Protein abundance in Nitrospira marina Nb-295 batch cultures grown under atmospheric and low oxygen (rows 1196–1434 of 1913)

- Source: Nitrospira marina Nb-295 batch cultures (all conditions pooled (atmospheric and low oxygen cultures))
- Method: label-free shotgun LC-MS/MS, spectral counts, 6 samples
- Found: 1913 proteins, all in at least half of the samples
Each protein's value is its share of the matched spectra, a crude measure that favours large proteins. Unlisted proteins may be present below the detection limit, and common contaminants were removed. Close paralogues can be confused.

- 2597408265 (LX98DRAFT_1786 Threonine dehydrogenase and related Zn-dependent dehydrogenases) — 0.017%
- 2597409797 (LX98DRAFT_3318 Obg family GTPase CgtA) — 0.017%
- 2597406488 (LX98DRAFT_0009 L-aminopeptidase/D-esterase) — 0.017%
- 2597408882 (LX98DRAFT_2403 Uncharacterized protein conserved in bacteria) — 0.017%
- 2597407216 (LX98DRAFT_0737 Glycosyltransferases involved in cell wall biogenesis) — 0.017%
- 2597408405 (LX98DRAFT_1926 glucose-6-phosphate 1-dehydrogenase) — 0.017%
- 2597409465 (LX98DRAFT_2986 DNA-binding protein Fis) — 0.017%
- 2597406485 (LX98DRAFT_0006 Uncharacterized conserved protein) — 0.017%
- 2597407290 (LX98DRAFT_0811 TIGR01777 family protein) — 0.017%
- 2597408609 (LX98DRAFT_2130 uncharacterized protein, MTH1187 family) — 0.017%
- 2597408287 (LX98DRAFT_1808 L-aspartate 1-decarboxylase (EC 4.1.1.11)) — 0.017%
- 2597406746 (LX98DRAFT_0267 Glucose / Sorbosone dehydrogenase) — 0.017%
- 2597406482 (LX98DRAFT_0003 hypothetical protein) — 0.017%
- 2597409006 (LX98DRAFT_2527 hypothetical protein) — 0.017%
- 2597409492 (LX98DRAFT_3013 glucose-1-phosphate thymidylyltransferase, short form) — 0.017%
- 2597408611 (LX98DRAFT_2132 5,10-methylenetetrahydrofolate reductase (NAD(P)) (EC 1.5.1.20)) — 0.017%
- 2597408619 (LX98DRAFT_2140 Response regulator containing CheY-like receiver, AAA-type ATPase, and DNA-binding domains) — 0.017%
- 2597410507 (LX98DRAFT_4028 hypothetical protein) — 0.017%
- 2597408304 (LX98DRAFT_1825 riboflavin synthase alpha chain (EC 2.5.1.9)) — 0.016%
- 2597410360 (LX98DRAFT_3881 sulfite dehydrogenase (cytochrome) subunit SorA apoprotein (EC 1.8.2.1)) — 0.016%
- 2597407918 (LX98DRAFT_1439 hypothetical protein) — 0.016%
- 2597410438 (LX98DRAFT_3959 Methyltransferase domain) — 0.016%
- 2597406737 (LX98DRAFT_0258 ABC-type Fe3+-hydroxamate transport system, periplasmic component) — 0.016%
- 2597408155 (LX98DRAFT_1676 Domain of unknown function (DUF1844)) — 0.016%
- 2597407752 (LX98DRAFT_1273 Response regulators consisting of a CheY-like receiver domain and a winged-helix DNA-binding domain) — 0.016%
- 2597410348 (LX98DRAFT_3869 Uncharacterized conserved protein) — 0.016%
- 2597407231 (LX98DRAFT_0752 Glycosyltransferase) — 0.016%
- 2597409919 (LX98DRAFT_3440 Predicted P-loop-containing kinase) — 0.016%
- 2597406547 (LX98DRAFT_0068 hypothetical protein) — 0.016%
- 2597409271 (LX98DRAFT_2792 CBS domain) — 0.016%
- 2597406821 (LX98DRAFT_0342 Uncharacterized conserved protein) — 0.016%
- 2597408151 (LX98DRAFT_1672 Rhodanese-related sulfurtransferase) — 0.016%
- 2597408042 (LX98DRAFT_1563 hypothetical protein) — 0.016%
- 2597408456 (LX98DRAFT_1977 thiaminase II) — 0.016%
- 2597409094 (LX98DRAFT_2615 Phosphoglycerate dehydrogenase and related dehydrogenases) — 0.016%
- 2597409158 (LX98DRAFT_2679 hypothetical protein) — 0.016%
- 2597409318 (LX98DRAFT_2839 Glycosidases) — 0.016%, seen in 5 of 6
- 2597407227 (LX98DRAFT_0748 hypothetical protein) — 0.016%
- 2597408272 (LX98DRAFT_1793 molybdopterin guanine dinucleotide biosynthesis accessory protein MobB) — 0.016%
- 2597408152 (LX98DRAFT_1673 hypothetical protein) — 0.016%
- 2597406560 (LX98DRAFT_0081 TonB family C-terminal domain) — 0.016%
- 2597409493 (LX98DRAFT_3014 dTDP-glucose 4,6-dehydratase (EC 4.2.1.46)) — 0.016%
- 2597407208 (LX98DRAFT_0729 Nucleoside-diphosphate-sugar epimerases) — 0.016%
- 2597409057 (LX98DRAFT_2578 Phosphate transport regulator (distant homolog of PhoU)) — 0.016%
- 2597407699 (LX98DRAFT_1220 marine proteobacterial sortase target protein) — 0.016%
- 2597407675 (LX98DRAFT_1196 Rhodanese-related sulfurtransferase) — 0.016%
- 2597407034 (LX98DRAFT_0555 tRNA (Guanine37-N(1)-) methyltransferase (EC 2.1.1.31)) — 0.016%
- 2597408101 (LX98DRAFT_1622 Multicopper oxidase/Repeat domain in Vibrio, Colwellia, Bradyrhizobium and Shewanella/FG-GAP repeat) — 0.016%
- 2597408667 (LX98DRAFT_2188 Mechanosensitive ion channel/Conserved TM helix) — 0.016%
- 2597408416 (LX98DRAFT_1937 Uncharacterized protein conserved in cyanobacteria) — 0.016%
- 2597407543 (LX98DRAFT_1064 glycyl-tRNA synthetase alpha chain (EC 6.1.1.14)) — 0.016%
- 2597409302 (LX98DRAFT_2823 hypothetical protein) — 0.016%
- 2597409732 (LX98DRAFT_3253 phosphopantothenoylcysteine decarboxylase / phosphopantothenate--cysteine ligase) — 0.016%
- 2597408049 (LX98DRAFT_1570 Uncharacterized conserved protein) — 0.016%
- 2597407772 (LX98DRAFT_1293 hypothetical protein) — 0.016%
- 2597408916 (LX98DRAFT_2437 hypothetical protein) — 0.016%
- 2597407897 (LX98DRAFT_1418 RND family efflux transporter, MFP subunit) — 0.016%
- 2597410528 (LX98DRAFT_4049 hypothetical protein) — 0.016%
- 2597409629 (LX98DRAFT_3150 Peptidylarginine deiminase and related enzymes) — 0.016%
- 2597409252 (LX98DRAFT_2773 putative hydrolase, CocE/NonD family) — 0.016%
- 2597409780 (LX98DRAFT_3301 Deacetylases, including yeast histone deacetylase and acetoin utilization protein) — 0.016%
- 2597407012 (LX98DRAFT_0533 Membrane-fusion protein) — 0.016%
- 2597410353 (LX98DRAFT_3874 PAS domain S-box) — 0.016%
- 2597409395 (LX98DRAFT_2916 ATP synthase F0 subcomplex B subunit) — 0.015%, seen in 3 of 6
- 2597409613 (LX98DRAFT_3134 Tfp pilus assembly protein PilF) — 0.015%
- 2597410285 (LX98DRAFT_3806 NADH dehydrogenase subunit L (EC 1.6.5.3)) — 0.015%
- 2597407611 (LX98DRAFT_1132 succinate dehydrogenase or fumarate reductase, flavoprotein subunitGram-negative/mitochondrial subgroup) — 0.015%
- 2597409512 (LX98DRAFT_3033 Predicted kinase related to galactokinase and mevalonate kinase) — 0.015%
- 2597410101 (LX98DRAFT_3622 Acyl-CoA synthetases (AMP-forming)/AMP-acid ligases II) — 0.015%
- 2597408086 (LX98DRAFT_1607 type IV / VI secretion system protein, DotU family) — 0.015%
- 2597409734 (LX98DRAFT_3255 guanylate kinase (EC 2.7.4.8)) — 0.015%
- 2597408004 (LX98DRAFT_1525 Glutathione peroxidase) — 0.015%
- 2597407890 (LX98DRAFT_1411 hypothetical protein) — 0.015%
- 2597410263 (LX98DRAFT_3784 Uncharacterized protein conserved in archaea) — 0.015%
- 2597407104 (LX98DRAFT_0625 CMP-N-acetylneuraminic acid synthetase) — 0.015%, seen in 5 of 6
- 2597410277 (LX98DRAFT_3798 Kynurenine formamidase (EC 3.5.1.9)) — 0.015%
- 2597410091 (LX98DRAFT_3612 Soluble lytic murein transglycosylase and related regulatory proteins (some contain LysM/invasin domains)) — 0.015%
- 2597410668 (LX98DRAFT_4189 hypothetical protein) — 0.015%
- 2597409153 (LX98DRAFT_2674 Uncharacterized conserved protein) — 0.015%
- 2597408394 (LX98DRAFT_1915 glutamine amidotransferase of anthranilate synthase or aminodeoxychorismate synthase) — 0.015%
- 2597409058 (LX98DRAFT_2579 Exopolyphosphatase) — 0.015%
- 2597410190 (LX98DRAFT_3711 hypothetical protein) — 0.015%
- 2597407370 (LX98DRAFT_0891 Lactoylglutathione lyase and related lyases) — 0.015%
- 2597407536 (LX98DRAFT_1057 Bacterial SH3 domain) — 0.015%
- 2597408655 (LX98DRAFT_2176 Predicted hydrolase (HAD superfamily)) — 0.015%
- 2597408065 (LX98DRAFT_1586 Prokaryotic homologs of the JAB domain) — 0.015%
- 2597407129 (LX98DRAFT_0650 hypothetical protein) — 0.015%, seen in 5 of 6
- 2597408044 (LX98DRAFT_1565 DNA replication and repair protein RecN) — 0.015%
- 2597408379 (LX98DRAFT_1900 RNA polymerase sigma factor, sigma-70 family) — 0.015%
- 2597409518 (LX98DRAFT_3039 Methyltransferase domain) — 0.015%
- 2597409284 (LX98DRAFT_2805 hypothetical protein) — 0.015%, seen in 5 of 6
- 2597408724 (LX98DRAFT_2245 3-deoxy-D-manno-octulosonic-acid transferase) — 0.015%
- 2597409781 (LX98DRAFT_3302 TPR repeat) — 0.015%
- 2597408214 (LX98DRAFT_1735 catalase/peroxidase HPI) — 0.015%
- 2597407799 (LX98DRAFT_1320 Methyltransferase domain) — 0.015%
- 2597408615 (LX98DRAFT_2136 Glutamate-cysteine ligase family 2(GCS2)) — 0.014%
- 2597408309 (LX98DRAFT_1830 Bacterial SH3 domain) — 0.014%
- 2597406562 (LX98DRAFT_0083 Cell division and transport-associated protein TolQ (TC 2.C.1.2.1)) — 0.014%
- 2597407787 (LX98DRAFT_1308 peptide deformylase) — 0.014%
- 2597410726 (LX98DRAFT_4247 Iron-binding zinc finger CDGSH type) — 0.014%
- 2597407350 (LX98DRAFT_0871 hypothetical protein) — 0.014%
- 2597408538 (LX98DRAFT_2059 Tetratricopeptide repeat) — 0.014%
- 2597410268 (LX98DRAFT_3789 Predicted glutathione S-transferase) — 0.014%
- 2597408047 (LX98DRAFT_1568 Serine/threonine protein phosphatase) — 0.014%
- 2597406712 — 0.014%
- 2597408191 (LX98DRAFT_1712 ammonium transporter (TC 1.A.11)) — 0.014%
- 2597407311 (LX98DRAFT_0832 transcriptional regulator, CopG family) — 0.014%
- 2597410379 (LX98DRAFT_3900 farnesyl-diphosphate synthase (EC 2.5.1.10)) — 0.014%
- 2597409507 (LX98DRAFT_3028 hypothetical protein) — 0.014%
- 2597409996 (LX98DRAFT_3517 hypothetical protein) — 0.014%
- 2597407308 (LX98DRAFT_0829 Uncharacterized conserved protein) — 0.014%
- 2597408588 (LX98DRAFT_2109 Putative translation initiation inhibitor, yjgF family) — 0.014%
- 2597407292 (LX98DRAFT_0813 Uncharacterized conserved protein) — 0.014%
- 2597410425 (LX98DRAFT_3946 DNA replication and repair protein RecR) — 0.014%
- 2597409554 (LX98DRAFT_3075 phosphatidylserine decarboxylase precursor-related protein) — 0.014%
- 2597408136 (LX98DRAFT_1657 hypothetical protein) — 0.014%
- 2597409779 (LX98DRAFT_3300 Cytochrome c554 and c-prime) — 0.014%
- 2597409114 (LX98DRAFT_2635 segregation and condensation protein B) — 0.014%
- 2597406990 (LX98DRAFT_0511 Metallo-beta-lactamase superfamily) — 0.014%
- 2597407192 (LX98DRAFT_0713 Repeat domain in Vibrio, Colwellia, Bradyrhizobium and Shewanella) — 0.014%
- 2597407732 (LX98DRAFT_1253 hypothetical protein) — 0.014%
- 2597410007 (LX98DRAFT_3528 ribosomal protein L32) — 0.014%
- 2597409668 (LX98DRAFT_3189 Predicted ATPase of the PP-loop superfamily implicated in cell cycle control) — 0.014%
- 2597408012 (LX98DRAFT_1533 L-alanine-DL-glutamate epimerase and related enzymes of enolase superfamily) — 0.014%
- 2597409036 (LX98DRAFT_2557 hypothetical protein) — 0.014%
- 2597406490 (LX98DRAFT_0011 FKBP-type peptidyl-prolyl cis-trans isomerase) — 0.014%
- 2597407700 (LX98DRAFT_1221 Outer membrane protein and related peptidoglycan-associated (lipo)proteins) — 0.014%, seen in 3 of 6
- 2597408045 (LX98DRAFT_1566 hypothetical protein) — 0.014%
- 2597410728 (LX98DRAFT_4249 hypothetical protein) — 0.014%
- 2597410657 (LX98DRAFT_4178 Predicted phosphohydrolase (DHH superfamily)) — 0.014%
- 2597406936 (LX98DRAFT_0457 hypothetical protein) — 0.014%
- 2597407827 (LX98DRAFT_1348 Trypsin-like serine proteases, typically periplasmic, contain C-terminal PDZ domain) — 0.014%
- 2597409389 (LX98DRAFT_2910 ATP synthase, F1 beta subunit) — 0.014%, seen in 5 of 6
- 2597409203 (LX98DRAFT_2724 FOG: TPR repeat, SEL1 subfamily) — 0.014%
- 2597410191 (LX98DRAFT_3712 Predicted esterase) — 0.014%
- 2597410079 (LX98DRAFT_3600 16S rRNA (cytosine(1402)-N(4))-methyltransferase) — 0.013%
- 2597410698 (LX98DRAFT_4219 HEAT repeats) — 0.013%
- 2597407135 (LX98DRAFT_0656 Chagasin family peptidase inhibitor I42) — 0.013%
- 2597410683 (LX98DRAFT_4204 ribosome-associated GTPase EngA) — 0.013%
- 2597409515 (LX98DRAFT_3036 Glycosyltransferase) — 0.013%, seen in 5 of 6
- 2597408201 (LX98DRAFT_1722 PPIC-type PPIASE domain) — 0.013%
- 2597409234 (LX98DRAFT_2755 Protein of unknown function (DUF1579)) — 0.013%, seen in 5 of 6
- 2597409714 (LX98DRAFT_3235 hypothetical protein) — 0.013%
- 2597408649 (LX98DRAFT_2170 RND family efflux transporter, MFP subunit) — 0.013%
- 2597409379 (LX98DRAFT_2900 CBS domain) — 0.013%
- 2597409229 (LX98DRAFT_2750 Predicted redox protein, regulator of disulfide bond formation) — 0.013%
- 2597409387 (LX98DRAFT_2908 Uncharacterized low-complexity proteins) — 0.013%, seen in 3 of 6
- 2597410471 (LX98DRAFT_3992 ubiquinone/menaquinone biosynthesis methyltransferases) — 0.013%
- 2597407147 (LX98DRAFT_0668 Proto-chlorophyllide reductase 57 kD subunit) — 0.013%
- 2597408307 (LX98DRAFT_1828 Sulfate permease and related transporters (MFS superfamily)) — 0.013%
- 2597409716 (LX98DRAFT_3237 Predicted redox protein, regulator of disulfide bond formation) — 0.013%
- 2597408445 (LX98DRAFT_1966 protoporphyrinogen oxidase) — 0.013%
- 2597409170 (LX98DRAFT_2691 oligopeptide/dipeptide ABC transporter, ATP-binding protein, C-terminal domain) — 0.013%
- 2597407584 (LX98DRAFT_1105 hypothetical protein) — 0.013%
- 2597408874 (LX98DRAFT_2395 hypothetical protein) — 0.013%
- 2597406798 (LX98DRAFT_0319 TIGR00268 family protein) — 0.013%
- 2597409922 (LX98DRAFT_3443 OstA-like protein) — 0.013%
- 2597408920 (LX98DRAFT_2441 Response regulator receiver domain) — 0.013%
- 2597407935 (LX98DRAFT_1456 PPIC-type PPIASE domain) — 0.013%
- 2597409931 (LX98DRAFT_3452 methionine aminopeptidase, type I (EC 3.4.11.18)) — 0.013%
- 2597409719 (LX98DRAFT_3240 hypothetical protein) — 0.013%
- 2597409401 (LX98DRAFT_2922 PAS domain S-box) — 0.013%, seen in 5 of 6
- 2597409967 (LX98DRAFT_3488 LSU ribosomal protein L33P) — 0.013%
- 2597408593 (LX98DRAFT_2114 amidohydrolase, PncC family) — 0.013%
- 2597409138 (LX98DRAFT_2659 hypothetical protein) — 0.013%
- 2597407917 (LX98DRAFT_1438 ATPases involved in chromosome partitioning) — 0.013%
- 2597407609 (LX98DRAFT_1130 Heterodisulfide reductase, subunit B) — 0.013%
- 2597410490 (LX98DRAFT_4011 4-hydroxythreonine-4-phosphate dehydrogenase (EC 1.1.1.262)) — 0.013%
- 2597406724 (LX98DRAFT_0245 Iron-sulfur cluster assembly accessory protein) — 0.013%
- 2597410590 (LX98DRAFT_4111 Glycosyltransferase) — 0.013%
- 2597408202 (LX98DRAFT_1723 Uncharacterized protein conserved in bacteria) — 0.013%
- 2597407430 (LX98DRAFT_0951 NAD-dependent aldehyde dehydrogenases) — 0.013%
- 2597408112 (LX98DRAFT_1633 TIGR02594 family protein) — 0.013%
- 2597407287 (LX98DRAFT_0808 PDZ domain (Also known as DHR or GLGF)) — 0.013%
- 2597409408 (LX98DRAFT_2929 hypothetical protein) — 0.012%, seen in 4 of 6
- 2597409428 (LX98DRAFT_2949 NADPH-dependent glutamate synthase beta chain and related oxidoreductases) — 0.012%, seen in 5 of 6
- 2597408025 (LX98DRAFT_1546 RND family efflux transporter, MFP subunit) — 0.012%
- 2597408919 (LX98DRAFT_2440 PAS domain S-box) — 0.012%
- 2597408281 (LX98DRAFT_1802 putative regulatory protein, FmdB family) — 0.012%
- 2597410382 (LX98DRAFT_3903 hypothetical protein) — 0.012%
- 2597410485 (LX98DRAFT_4006 hypothetical protein) — 0.012%
- 2597409444 (LX98DRAFT_2965 RND family efflux transporter, MFP subunit) — 0.012%
- 2597410413 (LX98DRAFT_3934 DNA protecting protein DprA) — 0.012%
- 2597410708 (LX98DRAFT_4229 putative 7-cyano-7-deazaguanosine (preQ0) biosynthesis protein QueE, gammaproteobacterial type) — 0.012%
- 2597407113 (LX98DRAFT_0634 Acyl-CoA synthetases (AMP-forming)/AMP-acid ligases II) — 0.012%
- 2597408137 (LX98DRAFT_1658 glycine cleavage system H protein) — 0.012%
- 2597408031 (LX98DRAFT_1552 Mo-co oxidoreductase dimerisation domain/Oxidoreductase molybdopterin binding domain) — 0.012%, seen in 5 of 6
- 2597409741 (LX98DRAFT_3262 hypothetical protein) — 0.012%
- 2597409043 (LX98DRAFT_2564 hypothetical protein) — 0.012%
- 2597409867 (LX98DRAFT_3388 hypothetical protein) — 0.012%
- 2597407276 (LX98DRAFT_0797 Predicted membrane protein) — 0.012%
- 2597410621 (LX98DRAFT_4142 MazG nucleotide pyrophosphohydrolase domain) — 0.012%
- 2597407659 (LX98DRAFT_1180 5-(carboxyamino)imidazole ribonucleotide mutase) — 0.012%
- 2597407180 (LX98DRAFT_0701 hypothetical protein) — 0.012%
- 2597410084 (LX98DRAFT_3605 Exodeoxyribonuclease VII small subunit (EC 3.1.11.6)) — 0.012%
- 2597407039 (LX98DRAFT_0560 hypothetical protein) — 0.012%
- 2597409075 (LX98DRAFT_2596 zinc-binding alcohol dehydrogenase family protein) — 0.012%, seen in 5 of 6
- 2597410033 (LX98DRAFT_3554 hypothetical protein) — 0.012%
- 2597407210 (LX98DRAFT_0731 Methyltransferase domain) — 0.012%
- 2597410157 (LX98DRAFT_3678 hypothetical protein) — 0.012%
- 2597407063 (LX98DRAFT_0584 Peroxiredoxin) — 0.012%
- 2597410187 (LX98DRAFT_3708 Protein of unknown function (DUF2726)) — 0.012%
- 2597406624 (LX98DRAFT_0145 Peptidase family M23) — 0.012%
- 2597408029 (LX98DRAFT_1550 amidohydrolase) — 0.012%
- 2597409595 (LX98DRAFT_3116 Biopolymer transport proteins) — 0.012%
- 2597410036 (LX98DRAFT_3557 Mg2+ transporter (mgtE)) — 0.012%
- 2597408037 (LX98DRAFT_1558 Cold shock proteins) — 0.012%
- 2597409989 (LX98DRAFT_3510 Methyltransferase domain) — 0.012%
- 2597409671 (LX98DRAFT_3192 CDP-alcohol phosphatidyltransferase) — 0.012%
- 2597407802 (LX98DRAFT_1323 Methyltransferase domain) — 0.012%
- 2597410723 (LX98DRAFT_4244 ABC-type antimicrobial peptide transport system, ATPase component) — 0.012%
- 2597410129 (LX98DRAFT_3650 ABC transport permease subunit) — 0.012%
- 2597408206 (LX98DRAFT_1727 hypothetical protein) — 0.012%
- 2597406613 (LX98DRAFT_0134 methionyl-tRNA formyltransferase) — 0.012%
- 2597408687 (LX98DRAFT_2208 serine O-acetyltransferase) — 0.012%
- 2597409371 (LX98DRAFT_2892 hypothetical protein) — 0.012%
- 2597408556 (LX98DRAFT_2077 phenazine biosynthesis protein PhzF family) — 0.011%
- 2597408185 (LX98DRAFT_1706 Glycosidases) — 0.011%
- 2597406838 (LX98DRAFT_0359 Predicted peroxiredoxins) — 0.011%
- 2597410124 (LX98DRAFT_3645 hypothetical protein) — 0.011%
- 2597410024 (LX98DRAFT_3545 Mechanosensitive ion channel/Conserved TM helix) — 0.011%
- 2597409179 (LX98DRAFT_2700 TPR repeat) — 0.011%
- 2597410026 (LX98DRAFT_3547 Uncharacterized protein conserved in bacteria) — 0.011%
- 2597408225 (LX98DRAFT_1746 hypothetical protein) — 0.011%
- 2597410638 (LX98DRAFT_4159 Long-chain acyl-CoA synthetases (AMP-forming)) — 0.011%, seen in 3 of 6
- 2597409113 (LX98DRAFT_2634 FAD/FMN-containing dehydrogenases) — 0.011%, seen in 5 of 6
- 2597407163 (LX98DRAFT_0684 preprotein translocase, YajC subunit) — 0.011%
- 2597406771 (LX98DRAFT_0292 Biotin-lipoyl like/HlyD family secretion protein) — 0.011%
- 2597407880 (LX98DRAFT_1401 hypothetical protein) — 0.011%
- 2597410448 (LX98DRAFT_3969 Phosphoheptose isomerase) — 0.011%
- 2597410477 (LX98DRAFT_3998 Uroporphyrinogen-III synthase) — 0.011%
- 2597407820 (LX98DRAFT_1341 MutS domain V) — 0.011%
- 2597407911 (LX98DRAFT_1432 hypothetical protein) — 0.011%
- 2597410183 (LX98DRAFT_3704 arginine decarboxylase (EC 4.1.1.19)) — 0.011%
- 2597408855 (LX98DRAFT_2376 hypothetical protein) — 0.011%
- 2597408868 (LX98DRAFT_2389 ABC-type cobalamin/Fe3+-siderophores transport systems, ATPase components) — 0.011%
- 2597406592 (LX98DRAFT_0113 phosphoadenylylsulfate reductase (thioredoxin) (EC 1.8.4.8)) — 0.011%
- 2597407656 (LX98DRAFT_1177 hypothetical protein) — 0.011%
- 2597410619 (LX98DRAFT_4140 Peroxiredoxin) — 0.011%